== Equus caballus CNN2 (Calponin) [A0A3Q2HEE5] ==

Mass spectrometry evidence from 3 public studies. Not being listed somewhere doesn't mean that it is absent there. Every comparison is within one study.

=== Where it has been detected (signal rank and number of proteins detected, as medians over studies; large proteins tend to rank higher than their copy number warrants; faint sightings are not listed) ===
- myofibroblasts	#380 of 3200 (1 study)
- common digital extensor tendon	#560 of 3800 (1 study)
- superficial digital flexor tendon	#760 of 4600 (1 study)
- dental pulp	#340 of 880 (1 study)
- deep digital flexor tendon	#910 of 3900 (1 study)

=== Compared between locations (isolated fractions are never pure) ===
- deep digital flexor tendon vs common digital extensor tendon [Equus caballus]: 1.7-fold lower (n=19)